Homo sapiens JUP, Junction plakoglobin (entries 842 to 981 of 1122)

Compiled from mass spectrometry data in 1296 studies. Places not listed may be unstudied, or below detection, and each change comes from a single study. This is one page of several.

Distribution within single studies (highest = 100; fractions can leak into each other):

HCC38 cells 100, SUM149PT cells 91, HCC1143 cells 91, T47D cells 85, down to CAL-51 cells 38
HCC1599 cells 100, HCC1937 cells 84, HCC2157 cells 77, MDA-MB-468 cells 51, down to BT-549 cells 37
hepatocytes 100, hepatic stellate cells 34, liver sinusoidal endothelial cells 34, Kupffer cells 13
induced pluripotent stem cells 100, embryoid bodies 81, foreskin fibroblasts 39
HT-29 cells 100, induced pluripotent stem cells 49, RKO cells 10
embryoid bodies 100, embryonic stem cells 87, foreskin fibroblasts 51
embryoid bodies 100, embryonic stem cells 39, foreskin fibroblasts 23
REH cells cell surface 100, RS4;11 cells cell surface 37, SEM cells cell surface 31, EBV B lymphoblastoid cells cell surface 18, down to KOPN-8 cells cell surface 4
epidermis 100, stratum corneum 61, subcutis 4, dermis 3
SET-2 cells 100, UT-7 cells 56, KG-1a cells 49, NB4 cells 14, down to RS4;11 cells 4
NALM-16 cells 100, COG-LL-355h cells 91, MHH-CALL-2 cells 89, COG-LL-402h cells 81, down to MN-60 cells 21
KYSE-270 cells 100, SU.86.86 cells 59, TT cells 22, COR-L24 cells 10
2102Ep cells 100, embryonic stem cells 92
Caco-2 cells membranes 100, PNT2 cells membranes 36, SK-BR-3 cells membranes 21
MKN cells 100, NUGC cells 54, HFE cells 2
fractions of trophectoderm stem cells: extracellular vesicles 100, nanovesicles 5, whole 4
CAL-33 cells 100, HEK293T cells 8, SK-N-AS cells 4, Jurkat cells 2
HuH-6 cells 100, Hep3B cells 87, SNU-182 cells 84, SNU-387 cells 63, down to HLF cells 8
A431 cells 100, MCF7 cells 44, NCI-H1975 cells 9, LPS141 cells 8, down to SK-MEL-2 cells 1
Panc 10.05 cells 100, SW1990 cells 78, HPAC cells 68, AsPC-1 cells 60, down to MIA PaCa-2 cells 1
HepG2 cells 100, MCF7 cells 98, A549 cells 43, LNCaP cells 28, down to RKO cells 1
Huh-6 cells 100, Hep3B cells 87, SNU-182 cells 83, SNU-387 cells 62, down to HLF cells 8
NCI-H1437 cells culture medium 100, NCI-H1975 cells culture medium 86, NCI-H23 cells culture medium 18
astrocytes membranes 100, GIN31 cells membranes 41, GIN8 cells membranes 32, GIN28 cells membranes 12
NIH:OVCAR-3 cells 100, CaOV3 cells 87, KURAMOCHI cells 75, OVSAHO cells 54, down to SK-OV-3 cells 19
MCF-12F cells mitochondria 100, T47D cells mitochondria 62, MDA-MB-231 cells mitochondria 2
MCF10A cells 100, BT-549 cells 23, MDA-MB-231 cells 6
fractions of HEK293T cells: REEP5-positive ER membrane vesicles 100, microsomes 82, whole 50
fractions of aorta: anion exchange late peak 100, heparin cation exchange peak 6, whole extract 5
fractions of MDA-MB-231 cells: large extracellular vesicles 100, small extracellular vesicles 43, motile vesicles 32, blebbisomes 21

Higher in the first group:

development group (neonates and infants) vs children and adults, in brain microvessels isolated from post-mortem human cortex: 1.5x (n=10)
schizophrenia patient-derived vs healthy control-derived, in cerebral organoids (35-40 days in vitro) differentiated from human induced pluripotent stem cells: 1.3x (n=8)
differentiated cells vs stem cells, in differentiated epithelial cells of human colon organoids grown in vitro vs stem cells of human colon organoids grown in vitro: 1.5x (n=3)
14 days of differentiation (PBS) vs undifferentiated, in human neural stem cells differentiated in culture for 14 days vs human neural stem cells in culture: 1.6x (n=3)
embryoid body differentiation vs undifferentiated stem cells, in embryoid bodies differentiated from human HS980 embryonic stem cells vs human HS980 embryonic stem cells: 2.5x (n=3)
neoplastic parenchyma vs histologically healthy acinar parenchyma, in microdissected parenchymal regions of pancreas from pancreatic ductal adenocarcinoma patients: 1.8x (n=9)
5 µM FRB44 vs untreated, in patient-derived GNS166 glioma stem cells cultured as adherent neural stem cell cultures: 1.8x (n=4)
5 µM FRB56 vs untreated, in patient-derived GNS166 glioma stem cells cultured as adherent neural stem cell cultures: 1.5x (n=4)
V8 protease (24 h) vs vehicle control, in culture medium of human HaCaT keratinocytes: 2x (n=5)
TGFB1 (10 ng/mL, 48 h) vs untreated, in human HCCLM3 hepatocellular carcinoma cells: 1.8x (n=3)
BRG1 knockout after 8 months vs early time point, in human HCT116 colorectal cancer cells: 1.6x (n=2)
CSC-enriched spheroids in serum-free 3D culture vs adherent parental cells in serum-containing medium, in human HCT116 colorectal cancer cells: 1.6x (n=3)
MLN4924 (2 µM, 6 h) vs DMSO, in human HEK293T cells: 1.8x (n=3)
MLN4924 (2 µM, 24 h) vs DMSO, in human HEK293T cells: 2.1x (n=3)
chronic heat stress 39 °C for 4 days vs 37 °C, wild type, in human HEK293T cells: 1.6x (n=3)
ATP5PD knockout vs wild type, in human HEK293T cells: 1.6x (n=3)
day 12 of hepatogenic differentiation vs day 0 undifferentiated, in human induced pluripotent stem cells undergoing hepatogenic differentiation: 2.7x (n=4)
day 12 of HC3X differentiation vs day 0 undifferentiated, in human induced pluripotent stem cells undergoing hepatogenic differentiation: 1.9x (n=4)
day 20 of HC3X differentiation vs day 0 undifferentiated, in human induced pluripotent stem cells undergoing hepatogenic differentiation: 2.1x (n=4)
miR-940 overexpression vs control pre-miR transfection, in human HT-1080 fibrosarcoma cells: 1.7x (n=4)
ionizing radiation-induced senescence vs proliferating cells, in human hTERT RPE-1 retinal pigment epithelial cells: 1.8x (n=4)
serum starvation (0.01% FBS, 1 day) vs complete medium, in proliferative early-passage human IMR90 lung fibroblasts: 1.9x (n=3)
induced hepatocytes vs iPSCs, both control, in induced hepatocytes differentiated from human iPSCs in culture vs human induced pluripotent stem cells: 1.7x (n=5)
iPSC 201B7 vs parental dermal fibroblasts, in human induced pluripotent stem cells 201B7 vs human dermal fibroblasts HDF1388 in culture: 6.5x (n=3)
pro-fibrotic conditions (no bFGF, higher seeding density) vs control (bFGF), in decellularized extracellular matrix deposited by iPSC-derived cardiac fibroblasts: 1.8x (n=3)
day 60 vs day 5 of maturation, wild type, in human iPSC-derived cardiomyocytes: 2.4x (n=3)
day 60 vs day 5 of maturation, cTnC D65A mutant, in human iPSC-derived cardiomyocytes: 1.8x (n=3)
day 17 of differentiation vs day 0, in human induced pluripotent stem cells differentiated into keratinocytes in culture: 3x (n=5)
day 5 vs day 0 of doxycycline-induced NGN3 differentiation, in human NGN3-inducible iPSC-derived neurons (NGN3m line) differentiated in culture: 2.6x (n=3)
day 5 vs day 3 of doxycycline-induced NGN3 differentiation, in human NGN3-inducible iPSC-derived neurons (NGN3m line) differentiated in culture: 8.2x (n=3)
day 4 of differentiation vs day 0 iPSCs, in human Ff-I01 iPSCs differentiated into hepatocyte-like cells in 2D culture: 2.2x (n=2)
day 7 of differentiation vs day 0 iPSCs, in human Ff-I01 iPSCs differentiated into hepatocyte-like cells in 2D culture: 3.2x (n=3)
day 9 of differentiation vs day 0 iPSCs, in human Ff-I01 iPSCs differentiated into hepatocyte-like cells in 2D culture: 4.2x (n=3)
day 11 of differentiation vs day 0 iPSCs, in human Ff-I01 iPSCs differentiated into hepatocyte-like cells in 2D culture: 3.9x (n=3); this study has 3 more such comparisons
pitavastatin (24 h) vs DMSO, in BRAF-inhibitor resistant cells, in human K029A melanoma cells: 1.8x (n=3)
pitavastatin (24 h) vs DMSO, in LacZ-expressing cells, in chronically BRAF-inhibitor adapted human K029A melanoma cells: 1.3x (n=3)
heat shock (2 h recovery) vs mock shock, in NP-40-soluble proteins of human K562 cells: 1.4x (n=3)
day 15 of differentiation vs day 0, wild type, in human LUHMES cells differentiated towards neurons in culture: 5.5x (n=3)
fibrotic uninvolved airways vs non-fibrotic control airways, in airway cells laser-microdissected from human lung tissue sections: 2.8x (n=6)
squamous cell carcinoma vs adenocarcinoma, in early-stage non-small cell lung cancer tumours: 1.9x (n=32)
squamous cell carcinoma vs adenocarcinoma, in primary non-small cell lung tumours from patients: 3.9x (n=24)
palbociclib (7 days) vs DMSO, in serum-containing medium, in human MDA-MB-231 breast cancer cells: 3.4x (n=2)
palbociclib (7 days) vs DMSO, serum-free medium for the last 24 h, in human MDA-MB-231 breast cancer cells: 2x (n=3)
baicalein vs control, both stimulated with TGF-β1, in human MRC-5 lung fibroblast cells: 2.1x (n=3)
100 nM carfilzomib (4 h) vs DMSO, in human OPM2 multiple myeloma cells: 1.4x (n=3)
RMC-7977 (168 h) vs DMSO, in human PANC-1 pancreatic cancer cells: 1.8x (n=3)
pancreatoblastoma vs normal, in formalin-fixed paraffin-embedded pancreas tissue from people: 1.7x (n=9)
pancreatic ductal adenocarcinoma vs normal, in formalin-fixed paraffin-embedded pancreas tissue from people: 2.5x (n=9)
day 59 duct-like organoids vs day 13 pancreatic progenitors, in pancreatic cells differentiated in vitro from human embryonic stem cell line HUES8: 1.4x (n=3)
500 nM brequinar (7 days) vs DMSO, in human PaTu-8902 pancreatic cancer cells: 1.3x (n=3)
5 uM brequinar (7 days) vs DMSO, in human PaTu-8902 pancreatic cancer cells: 1.3x (n=3)
5 uM brequinar (24 h) vs DMSO, in human PaTu-8988T pancreatic cancer cells: 1.3x (n=3)
day 3 vs day 0 of neuronal induction, 2D culture, in human ReNcell neural stem cells differentiated into neurons: 2.2x (n=2)
day 8 vs day 0 of neuronal induction, 2D culture, in human ReNcell neural stem cells differentiated into neurons: 1.8x (n=2)
48 h after enzymatic dissociation vs undissociated monolayer, in human induced pluripotent stem cell-derived retinal pigment epithelium monolayers: 1.3x (n=3)
retinoic acid (7 days) vs vehicle, in human SH-SY5Y neuroblastoma cells: quantified only in RA 7 d (n=3)
FT671 vs DMSO, undifferentiated, in human SH-SY5Y neuroblastoma cells: 2.2x (n=3)
retinoic acid in 10% FBS for 6 days vs undifferentiated, in human SH-SY5Y neuroblastoma cells: 1.5x (n=3)
retinoic acid then retinoic acid plus TPA in 10% FBS for 6 days vs undifferentiated, in human SH-SY5Y neuroblastoma cells: 3.3x (n=3)
retinoic acid then retinoic acid plus TPA in 3% FBS for 6 days vs undifferentiated, in human SH-SY5Y neuroblastoma cells: 2.7x (n=3)
3D culture vs 2D culture, in human SK-HEP-1 hepatocellular carcinoma cells: 1.5x (n=4)
EZH2 inhibitor vs DMSO, in human SU-DHL-6 diffuse large B cell lymphoma cells: 1.7x (n=4)
DOT1L inhibitor plus EZH2 inhibitor vs DMSO, in human SU-DHL-6 diffuse large B cell lymphoma cells: 1.6x (n=4)
MZ1-resistant vs parental, in human SUM159 breast cancer cells: 2x (n=4)
hypoxia vs normoxia, both at pH 6.4, in human SW1222 colorectal cancer cells: 1.6x (n=3)
PMA-differentiated M0 macrophages vs undifferentiated THP-1 monocytes, in PMA-differentiated human THP-1 macrophages vs human THP-1 cells: 2.3x (n=3)
tRNALeu(TAA) transfection vs no tRNA, both with 100 nM camptothecin, in human TOV-112D ovarian cancer cells treated with transfection reagent: 1.8x (n=3)
2% DMSO vs N2B27 medium without DMSO, in human naive pluripotent stem cells differentiated in 2D culture toward trophectoderm: 3.1x
squamous cell carcinoma vs basal cell carcinoma, in tumour interstitial fluid from human skin tumour biopsies: 4.3x (n=7)
temozolomide for 3 days vs untreated, in human U251 glioblastoma cells under continuous temozolomide treatment: 2.1x (n=5)
temozolomide for 6 days vs untreated, in human U251 glioblastoma cells under continuous temozolomide treatment: 1.6x (n=5)
Nutlin-3a (24 h) vs DMSO, in parental cells, in human U2OS osteosarcoma cells: 1.6x (n=10)
stage T1 grade 2-3 vs stage Ta grade 1 tumours, in urothelial bladder cancer tissue from patients: 3.1x (n=6)
stage T2-T3 grade 3 vs stage Ta grade 1 tumours, in urothelial bladder cancer tissue from patients: 2.8x (n=6)

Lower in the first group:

22Rv1 prostate cancer cells vs benign RWPE-1 cells, both in MEM, in human 22Rv1 prostate cancer cells vs human RWPE-1 benign prostate epithelial cells: 6.7x (n=3)
dBET6-resistant vs parental, in human A1847 ovarian cancer cells: 1.6x (n=4)
thalidomide-degrader-resistant vs parental, in human A1847 ovarian cancer cells: 2.1x (n=4)
CR-1-31-B (10 nM, 36 h) vs DMSO, in human A375 melanoma cells: quantified only in A375 DMSO (n=4)
adrenocortical tumour vs normal adrenal tissue, in adrenal gland tissue from children: 2.9x (n=32)
ulcerative colitis affected area vs control, in ascending colon biopsies from pediatric patients: 1.6x (n=30)
ML-792 (SUMOi) vs DMSO, 24 h after induction, in chromatin fraction of human BLaER1 cells: 2.8x (n=3)
CHIR99021 plus IFN-gamma vs untreated, in concentrated conditioned medium of human bone marrow-derived multipotent stromal cells cultured in serum-free medium: 2.5x (n=4)
BT-549 triple-negative breast cancer cells vs non-tumorigenic MCF-10A cells, in human BT-549 breast cancer cells vs human MCF-10A breast epithelial cells: 4.2x (n=9)
day 25 vs day 0 of differentiation, in human cerebral organoids derived from stem cells: 1.6x (n=4)
day 43 vs day 0 of differentiation, in human cerebral organoids derived from stem cells: 1.5x (n=4)
day 70 vs day 0 of differentiation, in human cerebral organoids derived from stem cells: 1.4x (n=4)
day 120 vs day 0 of differentiation, in human cerebral organoids derived from stem cells: 1.3x (n=4)
L37AY40A mutant anastellin (30 µM, 24 h) vs untreated, in conditioned basal media from primary human coronary artery smooth muscle cells: 2x (n=3)
cortical organoids (IDMA medium) vs undifferentiated iPSCs, in 10-week cortical organoids differentiated from human induced pluripotent stem cells vs human induced pluripotent stem cells (UCLiOO017-A-1 line): 2.8x (n=3)
cortical organoids (BrainPhys medium) vs undifferentiated iPSCs, in 10-week cortical organoids differentiated from human induced pluripotent stem cells vs human induced pluripotent stem cells (UCLiOO017-A-1 line): 3.3x (n=3)
rosiglitazone vs solvent control, in adipocytes differentiated in culture from stromal vascular fraction cells of human subcutaneous adipose tissue: 2.4x (n=7)
active eosinophilic esophagitis vs controls without active disease, in esophageal biopsies from people: 1.5x (n=15)
Barrett's esophagus vs normal esophagus, in esophageal biopsies from humans: 9.5x (n=5)
invasive carcinoma vs FOXJ1-negative epithelium, in laser-microdissected epithelial cells from human fallopian tube lesions and high-grade serous carcinoma: 1.8x (n=6)
UVA irradiation (24 h) vs unirradiated, in human HaCaT keratinocyte cell line: 1.6x (n=5)
IFNα2a vs untreated, in USP18 knockout, in human HAP1 cells: 1.6x (n=3)
HNF4A DNA-binding domain deletion vs wild type, at day 16, in immature hepatocytes (day 16 of differentiation) derived from human embryonic stem cells: 1.6x (n=4)
PLD3 knockout vs wild type, in human HMC3 microglia cells: 1.8x (n=3)
MERS-CoV infection (24 h) vs mock, in human Huh7 hepatoma cells: 1.5x (n=3)
replicative senescent vs proliferative, both ATP-supplemented, in NP-40-insoluble fraction of human IMR90 lung fibroblasts: 1.5x (n=4)
Inflachromene (5 days) vs untreated, in proliferative early-passage human IMR90 lung fibroblasts: 2.5x (n=3)
Ngn2-induced neurons (18 days) vs hiPSCs, in human hiPSC-derived Ngn2-induced neurons vs human hiPSCs: 1.8x (n=2)
day 7 of neuronal induction vs undifferentiated iPSCs, in human iPSC-derived cells carrying doxycycline-inducible NGN2, cultured feeder-free: 2.6x (n=3)
day 14 of neuronal induction vs undifferentiated iPSCs, in human iPSC-derived cells carrying doxycycline-inducible NGN2, cultured feeder-free: 2.7x (n=3)
lesional vs non-lesional skin of psoriasis patients, in laser-microdissected inner epidermis (excluding stratum corneum) of human skin biopsies: 1.5x (n=8)
lesional psoriasis skin vs healthy control skin, in laser-microdissected inner epidermis (excluding stratum corneum) of human skin biopsies: 1.5x (n=8)
day 3 of neuronal differentiation vs undifferentiated iPSCs, in human KOLF2.1J iPSCs differentiated into neurons in culture: 3.8x (n=5)
day 7 of neuronal differentiation vs undifferentiated iPSCs, in human KOLF2.1J iPSCs differentiated into neurons in culture: 1.6x (n=5)
day 28 of neuronal differentiation vs undifferentiated iPSCs, in human KOLF2.1J iPSCs differentiated into neurons in culture: 1.6x (n=5)
day 1 vs day 0 of doxycycline-induced NGN3 differentiation, in human NGN3-inducible iPSC-derived neurons (NGN3m line) differentiated in culture: 2.9x (n=3)